## Macaca fascicularis ARHGAP21 Rho GTPase activating protein 21

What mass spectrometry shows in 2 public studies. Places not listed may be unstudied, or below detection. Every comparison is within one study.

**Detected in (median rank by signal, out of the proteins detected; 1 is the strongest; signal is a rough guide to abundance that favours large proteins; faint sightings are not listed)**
* cerebral cortex | no. 1800 of 5300 (1 study)
* spinal cord | no. 2700 of 5200 (1 study)

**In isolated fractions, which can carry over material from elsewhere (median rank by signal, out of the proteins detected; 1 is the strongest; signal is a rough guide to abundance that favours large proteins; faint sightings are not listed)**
* cerebral cortex, synaptosomes | no. 1700 of 7900 (1 study)